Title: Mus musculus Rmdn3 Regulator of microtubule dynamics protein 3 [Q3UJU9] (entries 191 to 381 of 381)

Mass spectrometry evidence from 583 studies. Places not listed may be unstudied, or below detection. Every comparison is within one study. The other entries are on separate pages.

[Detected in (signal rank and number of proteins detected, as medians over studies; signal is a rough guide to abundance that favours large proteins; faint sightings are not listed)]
  activated CD4+ T cells  no. 2900 of 4600 (2 studies, 2800 to 3000)
  T cells  no. 3500 of 6800 (2 studies, 3000 to 4100)
  C2C12 cells  no. 3400 of 6100 (2 studies, 3200 to 3500)
  B16-F10 cells  no. 3800 of 7400 (1 study)
  bone marrow-derived macrophages  no. 3500 of 6300 (6 studies, 2300 to 4900)
  cortical cultures (Mus musculus with Human alphaherpesvirus 1)  no. 2800 of 4100 (1 study)
  calvarial osteoblasts  no. 3100 of 4800 (1 study)
  LLC cells  no. 3300 of 5500 (1 study)
  LM3 cells  no. 3400 of 5800 (1 study)
  sperm  no. 2900 of 4200 (1 study)
  CGR8 cells  no. 3500 of 6000 (1 study)
  preosteoclasts  no. 3300 of 5600 (1 study)
  peritoneal exudate cells  no. 3100 of 4700 (1 study)
  natural killer cells  no. 3100 of 4600 (1 study)
  RAW264.7 cells  no. 3300 of 5100 (4 studies, 1100 to 3400)
  pluripotent stem cells  no. 3900 of 7000 (1 study)
  CD4+ T cells  no. 4000 of 7100 (6 studies, 3200 to 4800)
  midbrain  no. 3400 of 5100 (1 study)
  BMA3.1A7 cells  no. 3600 of 5500 (1 study)
  γδT17 cells  no. 3800 of 6100 (1 study)
  mIMCD3 cells  no. 3600 of 5400 (1 study)
  skin fibroblasts  no. 3600 of 5400 (1 study)
  AML cells  no. 3600 of 5600 (1 study)
  blood progenitor cells  no. 4400 of 8300 (1 study)
  spinal cord stem cell cultures  no. 4300 of 7700 (1 study)
  muscle stem cells  no. 3800 of 5900 (2 studies, 2900 to 4700)
  B cells  no. 4200 of 7000 (2 studies, 4100 to 4300)
  Th17 cells  no. 3900 of 6000 (1 study)
  Th2 cells  no. 4400 of 7200 (1 study)
  small cell lung cancer cells  no. 4000 of 5700 (1 study)
  posterior presomitic mesoderm  no. 4800 of 7400 (1 study)
  anterior presomitic mesoderm  no. 5100 of 7500 (1 study)
  somites  no. 5200 of 7500 (1 study)

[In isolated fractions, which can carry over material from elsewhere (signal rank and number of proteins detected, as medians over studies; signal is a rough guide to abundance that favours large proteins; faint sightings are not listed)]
  retina photoreceptor segments, photoreceptor segments  no. 36 of 3000 (1 study)
  retina outer nuclear layer, outer nuclear layer  no. 74 of 3200 (1 study)
  intestine, integral membranes  no. 270 of 1900 (1 study)
  tail tendon, soluble fraction  no. 320 of 2600 (1 study)
  brown adipose tissue, mitochondria  no. 220 of 1100 (6 studies, 210 to 330)
  hippocampus, autophagic vesicles  no. 280 of 1800 (1 study)
  liver, nuclear extract  no. 580 of 6500 (1 study)
  cerebral cortex, synaptosomes  no. 610 of 6400 (2 studies, 540 to 690)
  liver, mitochondria  no. 340 of 1600 (3 studies, 300 to 350)
  primary hepatocytes, insoluble fraction  no. 400 of 2200 (1 study)
  cerebellum, synaptic membranes  no. 520 of 3000 (1 study)
  kidney, mitochondria  no. 380 of 1600 (1 study)
  lung, integral membranes  no. 470 of 2200 (1 study)
  kidney, integral membranes  no. 440 of 1700 (1 study)
  hippocampus, synaptosomes  no. 770 of 4900 (4 studies, 460 to 1200)
  spleen, integral membranes  no. 540 of 2200 (1 study)
  brain, mitochondria  no. 570 of 2400 (3 studies, 430 to 630)
  liver, cytoplasm  no. 970 of 6600 (1 study)
  primary hepatocytes, culture medium  no. 650 of 2900 (1 study)
  retina, membranes  no. 790 of 4200 (1 study)
  urinary bladder, integral membranes  no. 550 of 1800 (1 study)
  C2C12 cells, nucleus  no. 1000 of 5800 (1 study)
  intestinal organoids, mitochondria  no. 720 of 2700 (1 study)
  heart, membranes  no. 1000 of 4900 (1 study)
  prefrontal cortex, synaptic membranes  no. 800 of 3100 (1 study)
  brain, membranes  no. 940 of 3900 (3 studies, 890 to 990)
  liver, membranes  no. 910 of 3500 (1 study)
  gonadal white adipocytes, culture medium  no. 1300 of 6900 (1 study)
  spinal cord, insoluble fraction  no. 1000 of 3800 (1 study)
  cerebral cortex, cytosol  no. 1500 of 8200 (1 study)
  cerebral cortex, synaptoneurosomes  no. 1500 of 8600 (1 study)
  brain and spinal cord, myelin  no. 1100 of 4400 (1 study)
  kidney, nuclear extract  no. 1400 of 7200 (1 study)
  striatum, synaptosomes  no. 1700 of 7800 (1 study)
  inferior colliculus, synaptosome-enriched P2 fraction  no. 1300 of 4700 (1 study)
  embryonic stem cells, nucleus  no. 1800 of 6700 (1 study)
  hippocampus, cytosol  no. 2300 of 7800 (1 study)
  bone marrow, membranes  no. 2600 of 8900 (1 study)

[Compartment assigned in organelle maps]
  mitochondrion  cortical neurons, primary neurons, liver, E14TG2a cells

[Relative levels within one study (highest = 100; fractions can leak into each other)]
  brown adipose tissue mitochondria 100, liver mitochondria 36, kidney mitochondria 19, heart mitochondria 5
  left atrium 100, right atrium 64, right ventricle 46, left ventricle 31
  liver 100, kidney 55, brain 51
  intestinal villus 100, intestinal crypt (Paneth cell-enriched) 66, intestinal smooth muscle 18
  kidney 100, lung 29, thymus 15, spleen 7
  cerebellum 100, hippocampus 45, cerebral cortex 44
  liver 100, kidney 64, brain 54
  gonadal adipose tissue 100, liver 82, subcutaneous white adipose tissue 76, brain 46, down to heart 11
  dorsal spinal cord 100, sciatic nerve 72, dorsal root ganglion 61, paw skin 44
  fractions of neural stem cells: whole 100, nucleus 97, cytosol 40
  cerebellum 100, tectum 61, hippocampus 51, septum 50, down to olfactory bulb 39
  fractions of 4T1 cells: 2800 g pellet 100, large extracellular vesicles 43, small extracellular vesicles 17, blebbisomes 16

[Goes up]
  anti-CD40 + IL-4 (40 h) vs naive, in B cells purified from lymph nodes of adult C57BL/6 mice: 2.2-fold (n=3)
  anti-IgM + anti-CD40 (40 h) vs naive, in B cells purified from lymph nodes of adult C57BL/6 mice: 1.9-fold (n=3)
  anti-IgM + anti-CD40 + IL-4 (40 h) vs naive, in B cells purified from lymph nodes of adult C57BL/6 mice: 2.2-fold (n=3)
  anti-IgM + IL-4 (40 h) vs naive, in B cells purified from lymph nodes of adult C57BL/6 mice: 1.9-fold (n=3)
  4 weeks vs 1 week of age, in brain of C57BL/6J mice: 3.5-fold (n=9)
  cold (6 °C) for 24 h vs thermoneutrality (30 °C), in crude mitochondrial fraction from brown adipose tissue of adult mice: 1.8-fold (n=3)
  cold (6 °C) for 3 days vs thermoneutrality (30 °C), in crude mitochondrial fraction from brown adipose tissue of adult mice: 1.9-fold (n=3)
  cold (6 °C) for 7 days vs thermoneutrality (30 °C), in crude mitochondrial fraction from brown adipose tissue of adult mice: 2.7-fold (n=3)
  CD3/CD28 stimulation for 48 h vs not stimulated, Foxk1 knockout, in CD8+ T cells from wild-type mice: 1.9-fold (n=4)
  CYLD-deficient vs wild-type, day 4 of reprogramming, in mouse embryonic fibroblasts and early iPSC colonies during reprogramming with Yamanaka factors: 1.6-fold (n=3)
  2iL to serum/LIF for 3 days vs 2iL, in mouse E14Tg2a embryonic stem cells: 1.7-fold (n=3)
  mTOR inhibitor (48 h) vs untreated, in mouse E14 embryonic stem cells: 1.5-fold (n=3)
  differentiated enterocyte-like state (Wnt inhibition with IWP-2) vs crypt-like state (Wnt stimulation with CHIR99021), in mini-gut organoids grown from mouse Lgr5+ intestinal stem cells in Matrigel: 2.8-fold (n=3)
  differentiated (Wnt inhibition, IWP-2) vs crypt-like (Wnt stimulation, CHIR99021), in mini-gut organoids grown in Matrigel from mouse Lgr5+ intestinal stem cells: 2.9-fold (n=3)
  Mycobacterium tuberculosis infection (MOI 5, 24 h) vs uninfected, in J774.2 mouse macrophage cells: 1.7-fold (n=3)
  4 weeks vs 1 week of age, in kidney of C57BL/6J mice: 2.8-fold (n=10)
  NPLC0393 vs no NPLC0393, both with CCl4, in liver of male C57BL/6 mice: 1.3-fold (n=3)
  4 weeks vs 1 week of age, in liver of C57BL/6J mice: 1.7-fold (n=10)
  LPS (100 ng/ml, 24 h) vs untrained, in macrophages differentiated in culture from mouse Hoxb8 progenitors with M-CSF: 1.8-fold (n=4)
  poly(I:C) (10 µg/ml, 24 h) vs untrained, in macrophages differentiated in culture from mouse Hoxb8 progenitors with M-CSF: 2.1-fold (n=4)
  IL-4 vs untreated, in cultured primary mouse mast cells: 1.6-fold (n=4)
  IL-4 and IL-33 vs untreated, in cultured primary mouse mast cells: 1.6-fold (n=4)
  E15.5 vs E14, in neocortex lysate of CD-1 mice: 1.8-fold (n=3)
  cycloheximide vs control, in mouse NIH/3T3 fibroblasts: 2-fold (n=4)
  postnatal day 15 vs day 10, in oocytes isolated from mouse ovaries: 1.5-fold (n=6)
  high-fat diet vs control diet, in subcutaneous white adipose tissue of adult male C57BL/6 mice: 1.7-fold (n=6)
  cold (5 °C) vs thermoneutral (30 °C), 3 weeks, in subcutaneous white adipose tissue of male C57BL/6J mice: 3.5-fold (n=5)
  5% protein vs 20% protein diet, both high-carbohydrate, wild type, in white adipose tissue of mice: 1.7-fold (n=4)

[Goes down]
  rapamycin vs no rapamycin, both with anti-IgM + anti-CD40 + IL-4, in primary B cells from mouse lymph nodes, activated in culture: 3.5-fold (n=3)
  4 weeks high-fat diet then 4 weeks chow vs 8 weeks regular chow, in epididymal visceral white adipose tissue of mice: 1.7-fold (n=5)
  72 h vs 0 h, in mouse embryonic stem cell-derived gastruloids: 1.7-fold (n=3)
  96 h vs 0 h, in mouse embryonic stem cell-derived gastruloids: 1.7-fold (n=3)
  48 h vs 0 h, in mouse embryonic stem cell-derived gastruloids: 1.9-fold (n=3)
  Ssbp1 knockout vs control, in ultrapure mitochondria isolated from hearts of 17-week-old mice: 2.3-fold (n=5)
  heterozygous Chchd10 mutant knock-in vs wild type, in heart tissue of mice: 1.6-fold (n=4)
  AEP knockout vs wild type, in kidney lysosomal fractions of mice: 1.7-fold (n=3)
  unilateral ureteral obstruction vs sham operation, in kidney of adult mice: 3.2-fold (n=5)
  CCl4 vs olive oil control, in liver of male C57BL/6 mice: 1.6-fold (n=3)
  hepatocyte Tsc1 knockout with RagA GTP vs wild type, in livers of adult female mice after 24 h fasting: 1.5-fold (n=4)
  high-fat diet with ethanol in drinking water vs untreated, in peptidisc membrane protein library from liver of mice: 3.1-fold (n=3)
  round spermatids vs late diplotene spermatocytes, in sorted male germ cells from mouse testis: 1.7-fold (n=3)
  imiquimod with vehicle gel vs vehicle gel only, in back skin of adult mice: 1.8-fold (n=6)

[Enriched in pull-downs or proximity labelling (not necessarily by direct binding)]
  anti-MYT1L pull-down vs IgG control, in heterozygous Myt1l mutant mice, in immunoprecipitates from brain hemispheres of newborn (P0) mice: quantified only in HET MYT1L IP (n=3)
  anti-MYT1L pull-down vs IgG control, in homozygous Myt1l mutant mice, in immunoprecipitates from brain hemispheres of newborn (P0) mice: quantified only in HOM MYT1L IP (n=3)
  GFP-Eps8 pull-down vs GFP alone, both untreated, in anti-GFP pull-downs from mouse CAD cells: quantified only in Eps8 untreated (n=5)
  GFP-Eps8 pull-down vs GFP alone, both treated with 50 µM CK-666 for 1 h, in anti-GFP pull-downs from mouse CAD cells: quantified only in Eps8 CK-666 (n=5)
  IRSp53-GFP pull-down vs GFP alone, both untreated, in anti-GFP pull-downs from mouse CAD cells: quantified only in IRSp53 untreated (n=5)
  GFP-Eps8-deltaCAP pull-down vs GFP alone, both DMSO, in GFP-trap pull-downs from mouse CAD cells: quantified only in Eps8-dCAP DMSO (n=4)
  GFP-Eps8-deltaBUN pull-down vs GFP alone, both DMSO, in GFP-trap pull-downs from mouse CAD cells: quantified only in Eps8-dBUN DMSO (n=5)
  wild-type bait pull-down vs control pull-down, in affinity pull-downs from cultured mouse cells: 8.6-fold (n=3)
  IFT140 pull-down vs GFP control pull-down, in wild-type embryos, in immunoprecipitates from E11.5 mouse embryos: 11-fold (n=6)
  IFT140 pull-down vs GFP control pull-down, in Wdr35 knockout embryos, in immunoprecipitates from E11.5 mouse embryos: 3.6-fold (n=6)
  RACK2 pull-down vs beads without RACK2, in pull-downs with avidin beads from mouse liver lysate: 13-fold (n=2)
  RACK2 pull-down vs beads without RACK2, both with 10 uM KIKIC peptide, in pull-downs with avidin beads from mouse liver lysate: 8.1-fold (n=2)
  FLAG knock-in pull-down vs control pull-down, in anti-FLAG pull-downs from testis of adult mice: quantified only in FLAG knock-in (n=2)

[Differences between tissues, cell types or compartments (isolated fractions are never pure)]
  isolated brain endothelial cells vs full brain tissue, in Mus musculus: 1.6-fold lower (n=4)
  cerebellum vs hippocampus, males, in Mus musculus synaptic membranes: 1.8-fold higher (n=4)
  cerebellum vs frontal cortex, in Mus musculus: 1.8-fold higher (n=8)
  dorsal spinal cord vs dorsal root ganglia, in Mus musculus: 1.6-fold higher (n=6)
  heart vs brown adipose tissue, in Mus musculus mitochondria: 18-fold lower (n=5)
  crypt region (Paneth cell-enriched) vs smooth muscle, in laser-capture microdissected regions of mouse small intestine: 3.7-fold higher (n=3)
  kidney vs liver, ZT4, in Mus musculus nuclear extract: 3.3-fold lower (n=3)
  kidney vs liver, ZT7, in Mus musculus nuclear extract: 2.1-fold lower (n=3)
  kidney vs liver, ZT10, in Mus musculus nuclear extract: 2.7-fold lower (n=3)
  left atrium vs left ventricle, in heart tissue of mice: 2.8-fold higher (n=3)
  Lgr5-high cells vs Lgr5-low cells, in Mus musculus: 1.6-fold lower (n=12)
  liver vs brain, in Mus musculus: 2-fold higher (n=2)
  liver vs brain, in Mus musculus: 1.8-fold higher (n=2)
  lung vs kidney, in Mus musculus: 3.3-fold lower (n=3)
  lung vs liver, in Mus musculus membranes: 5.7-fold lower (n=3)
  lung vs liver, ZT7, in Mus musculus nuclear extract: 4.1-fold lower (n=3)
  lung vs liver, ZT10, in Mus musculus nuclear extract: 5.8-fold lower (n=3)
  mesangial cells vs endothelial cells, in Mus musculus: 1.6-fold lower (n=5)
  nucleus vs cytosol, in mouse neural stem cells: 2.2-fold higher (n=4)
  sorted mast cells vs total peritoneal exudate cells, in Mus musculus: 2.1-fold higher (n=6)
  outer nuclear layer vs photoreceptor segments, in control mice, in Mus musculus: 2.3-fold lower (n=6)
  epithelial cell-enriched fraction vs whole jejunum tissue, in Mus musculus: 2.3-fold higher (n=9)
  TIS vs parental cell lysate, in Mus musculus T-cell blasts: 7.5-fold higher (n=3)
  tendon vs central muscle, in soleus muscle of mice, dissected into parts: 2-fold higher (n=4)
  thymus vs spleen, in Mus musculus: 1.8-fold higher (n=3)

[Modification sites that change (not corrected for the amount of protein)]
  S10 phosphorylation (Q3UJU9): dexamethasone vs untreated, both insulin-stimulated, in mouse 3T3-L1 adipocytes differentiated in culture: 2.3-fold higher (n=4)
  S10 phosphorylation (Q3UJU9): TNF vs untreated, both insulin-stimulated, in mouse 3T3-L1 adipocytes differentiated in culture: 4-fold higher (n=4)
  S10 phosphorylation (Q3UJU9): antimycin A vs untreated, both insulin-stimulated, in mouse 3T3-L1 adipocytes differentiated in culture: 3.9-fold higher (n=4)
  S10 phosphorylation (Q3UJU9): TNF vs untreated, both unstimulated, in mouse 3T3-L1 adipocytes differentiated in culture: 2.8-fold higher (n=4)
  S193 phosphorylation (Q3UJU9): dexamethasone vs untreated, both unstimulated, in mouse 3T3-L1 adipocytes differentiated in culture: 1.8-fold higher (n=4)
  S193 phosphorylation (Q3UJU9): antimycin A vs untreated, both unstimulated, in mouse 3T3-L1 adipocytes differentiated in culture: 2.1-fold higher (n=4)
  S193 phosphorylation (Q3UJU9): day 3 vs day 1 after plating, Erk1 R84H, in mouse NIH3T3 cell clones stably expressing human Erk1: 2.8-fold higher (n=3)
  S193 phosphorylation (Q3UJU9): BVD-523 vs no inhibitor, wild-type Erk1, day 3, in mouse NIH3T3 cell clones stably expressing human Erk1: 4.2-fold higher (n=3)
  S193 phosphorylation (Q3UJU9): BVD-523 vs no inhibitor, Erk1 R84S, day 3, in mouse NIH3T3 cell clones stably expressing human Erk1: 2.6-fold higher (n=3)
  S46 phosphorylation (Q3UJU9): dexamethasone vs untreated, both insulin-stimulated, in mouse 3T3-L1 adipocytes differentiated in culture: 1.8-fold higher (n=4)
  S46 phosphorylation (Q3UJU9): dexamethasone vs untreated, both unstimulated, in mouse 3T3-L1 adipocytes differentiated in culture: 1.7-fold higher (n=4)
  S46 phosphorylation (UID40452): 1 Gy X-rays vs unirradiated, 5 min after irradiation, in mouse IB10 embryonic stem cells: 1.6-fold lower (n=6)
  S46 phosphorylation (Q3UJU9): enalapril and metoprolol vs saline, in sham-operated mice, in left ventricle tissue of adult mice: 2-fold lower (n=6)
  S46 phosphorylation (Q3UJU9): 450 mOsm/l medium vs 350 mOsm/l control, both at 37 °C, in quiescent primary lung fibroblasts from mice, grown to confluence in culture: 1.4-fold higher (n=2)
  S46 phosphorylation (Q3UJU9): 32 °C vs 37 °C, both in 350 mOsm/l medium, in quiescent primary lung fibroblasts from mice, grown to confluence in culture: 1.4-fold higher (n=2)
  S50 phosphorylation (Q3UJU9): dexamethasone vs untreated, both insulin-stimulated, in mouse 3T3-L1 adipocytes differentiated in culture: 3.5-fold higher (n=4)
  S50 phosphorylation (Q3UJU9): TNF vs untreated, both insulin-stimulated, in mouse 3T3-L1 adipocytes differentiated in culture: 2.6-fold higher (n=4)
  S50 phosphorylation (Q3UJU9): dexamethasone vs untreated, both unstimulated, in mouse 3T3-L1 adipocytes differentiated in culture: 3.5-fold higher (n=4)
  S81 phosphorylation (Q3UJU9): dexamethasone vs untreated, both insulin-stimulated, in mouse 3T3-L1 adipocytes differentiated in culture: 2.3-fold higher (n=4)
  S81 phosphorylation (Q3UJU9): dexamethasone vs untreated, both unstimulated, in mouse 3T3-L1 adipocytes differentiated in culture: 2.2-fold higher (n=4)
  S81 phosphorylation (Q3UJU9): TNF vs untreated, both unstimulated, in mouse 3T3-L1 adipocytes differentiated in culture: 3-fold higher (n=4)
  S83 phosphorylation (Q3UJU9): JAK2 V617F vs wild-type JAK2, both untreated, in mouse Ba/F3 pro-B cells expressing JAK2: 1.8-fold higher (n=4)
  S83 phosphorylation (Q3UJU9): ruxolitinib and EPO vs EPO alone, wild-type JAK2, in mouse Ba/F3 pro-B cells expressing JAK2: 1.8-fold lower (n=4)
  S83 phosphorylation (Q3UJU9): human ULK1 re-expression vs vector control, both starved in HBSS, in ULK1/ULK2 double knockout mouse embryonic fibroblasts: 4.2-fold higher (n=5)
  S83 phosphorylation (Q3UJU9): pilocarpine-induced status epilepticus vs mock treatment, both 4 h after, diazepam given to both, in hippocampus of adult male C57BL/6N mice: 1.4-fold higher (n=4)
  S83 phosphorylation (Q3UJU9): long-acting glucagon analogue vs vehicle, chow diet, in liver of mice: 2.1-fold higher (n=4)
  S83 phosphorylation (Q3UJU9): 450 mOsm/l medium vs 350 mOsm/l control, both at 37 °C, in quiescent primary lung fibroblasts from mice, grown to confluence in culture: 1.5-fold higher (n=2)